# Homo sapiens Phosphatidylcholine:ceramide cholinephosphotransferase 1 (SGMS1)

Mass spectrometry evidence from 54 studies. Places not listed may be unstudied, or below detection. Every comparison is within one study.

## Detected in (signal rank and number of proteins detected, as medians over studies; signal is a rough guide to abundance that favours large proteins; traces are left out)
  IMR-90 cells; rank 1900 of 7500 (1 study)
  HBEC3-KT cells; rank 2200 of 4600 (1 study)
  MEG-01 cells; rank 3400 of 7400 (1 study)
  MCF7 cells; rank 3400 of 5600 (4 studies, 2300 to 5800)
  H460 cells; rank 3800 of 6500 (1 study)
  HFFF-TERT fibroblasts (Homo sapiens with Vaccinia virus); rank 3600 of 5800 (1 study)
  cholangiocytes; rank 4300 of 7500 (1 study)
  Hs 578T cells; rank 3800 of 5500 (1 study)
  fibroblasts; rank 4500 of 7600 (1 study)
  MDA-MB-231 cells; rank 5000 of 9400 (1 study)
  K562 cells; rank 4500 of 7700 (9 studies, middle half 4100 to 4700)
  U2OS cells; rank 4200 of 6400 (3 studies, 3300 to 5300)
  LNCaP cells; rank 4100 of 6300 (1 study)
  A549 cells; rank 4800 of 7900 (3 studies, 3400 to 4800)
  THP-1 macrophages; rank 4800 of 7100 (1 study)
  ovarian tumor; rank 5800 of 8900 (1 study)
  Huh7 cells; rank 5600 of 8200 (3 studies, 4000 to 5800)
  iPSC-derived macrophages; rank 6000 of 9100 (1 study)
  HCT116 cells; rank 5900 of 8700 (3 studies, 5300 to 6700)
  1321N1 cells; rank 6800 of 11000 (1 study)
  prostate cancer cells; rank 6600 of 9600 (1 study)
  MDA-MB-468 cells; rank 7000 of 11000 (1 study)

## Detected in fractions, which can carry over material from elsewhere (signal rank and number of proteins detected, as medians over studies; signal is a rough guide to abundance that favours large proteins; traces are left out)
  A549 cells, early endosomes (Homo sapiens with Influenza A virus); rank 1400 of 7400 (1 study)
  A549 cells, late endosomes (Homo sapiens with Influenza A virus); rank 1600 of 7200 (1 study)

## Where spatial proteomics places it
  Golgi apparatus, including endosome and lysosome; HCC827 cells, MCF7 cells, NCI-H322 cells, U251 cells

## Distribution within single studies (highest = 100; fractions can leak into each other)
  HCC70 cells 100, BT-549 cells 89, HCC1954 cells 64, HCC1187 cells 55, down to HCC1569 cells 35
  HCC38 cells 100, CAL-51 cells 35, MCF7 cells 30, HCC1143 cells 28, down to MDA-MB-157 cells 12
  BT-549 cells 100, MDA-MB-231 cells 72, SUM185PE cells 64, MDA-MB-468 cells 62, down to MDA-MB-453 cells 43
  CCRF-SB cells 100, COG-LL-356h cells 91, MN-60 cells 51, 697 cells 45, down to DND-41 cells 3

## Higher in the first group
  CD34-positive hematopoietic stem cells from mobilized peripheral blood of healthy donors, expanded in vitro | 14 days on 3D PDMS scaffolds vs day 0 | 2.3x (n=4)
  NP-40-insoluble fraction of human IMR90 lung fibroblasts | replicative senescent vs proliferative, both ATP-supplemented | 1.7x (n=4)
  induced hepatocytes differentiated from human iPSCs in culture vs human induced pluripotent stem cells | induced hepatocytes vs iPSCs, both control | 2x (n=5)
  human Ff-I01 iPSCs differentiated into hepatocyte-like cells in 2D culture | day 13 of differentiation vs day 0 iPSCs | 4.2x (n=3)
  human Ff-I01 iPSCs differentiated into hepatocyte-like cells in 2D culture | day 17 of differentiation vs day 0 iPSCs | 15x (n=2)
  human Ff-I01 iPSCs differentiated into hepatocyte-like cells in 2D culture | day 21 of differentiation vs day 0 iPSCs | 12x (n=3)
  lysosomes isolated by Lyso-IP from human K562 CRISPRi cells (total lysosomal extract) | ATP6V1E1 knockdown vs non-targeting control | 3.2x (n=3)
  human LNCaP cells | compound T (48 h) vs DMSO | 1.6x (n=3)
  human NCI-H660 cells | compound T (48 h) vs DMSO | 1.8x (n=3)
  human PANC-1 pancreatic cancer cells | RMC-7977 (168 h) vs DMSO | 1.7x (n=3)
  in vitro differentiated human SGBS adipocytes | 10 µM TCBPA vs DMSO (4 days) | 2x (n=4)
  in vitro differentiated human SGBS adipocytes | 10 µM TCBPA vs DMSO (8 days) | 1.7x (n=4)
  human SKOV3-IP1 ovarian cancer cells | 500 nM decitabine vs untreated | 2.3x (n=3)

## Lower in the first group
  human H460 lung cancer cells | TM9SF2 knockdown vs non-targeting shRNA control | 1.7x (n=3)
  proliferative early-passage human IMR90 lung fibroblasts | Inflachromene (5 days) vs untreated | 1.9x (n=3)
  proliferative early-passage human IMR90 lung fibroblasts | hydrogen peroxide (2 h, lysed 24 h later) vs untreated | 1.5x (n=3)
  H9 human embryonic stem cells differentiating into induced neurons by NGN2 induction | day 2 vs day 0 of neuronal differentiation | 1.3x (n=2)
  H9 human embryonic stem cells differentiating into induced neurons by NGN2 induction | day 4 vs day 0 of neuronal differentiation | 1.9x (n=2)
  H9 human embryonic stem cells differentiating into induced neurons by NGN2 induction | day 6 vs day 0 of neuronal differentiation | 2.9x (n=2)
  H9 human embryonic stem cells differentiating into induced neurons by NGN2 induction | day 8 vs day 0 of neuronal differentiation | 2.2x (n=2); this study has 2 more such comparisons
  human JMSU1 bladder cancer cells | erdafitinib-resistant vs parental | 1.7x (n=3)
  early-stage non-small cell lung cancer tumours | large cell neuroendocrine carcinoma vs adenocarcinoma | 1.4x (n=10)
  human MDA-MB-231 breast cancer cells | CD44 siRNA knockdown vs control | 1.6x (n=3)
  human OV231 ovarian cancer cells | wheldone (1 µM, 24 h) vs DMSO | 1.6x (n=3)
  human PC3 cells | compound T (48 h) vs DMSO | quantified only in PC3 DMSO (n=3)
  PMA-differentiated human THP-1 macrophages | MVA infection (12 h) vs mock-infected (12 h) | 1.7x (n=2)
  PMA-differentiated human THP-1 macrophages | MVA infection with cytosine arabinoside (12 h) vs mock-infected (12 h) | 1.7x (n=2)
  human TIG-3 diploid fibroblasts and derived cell lines | c-Myc transformation vs hTERT/SV40 immortalized cells | 2x (n=4)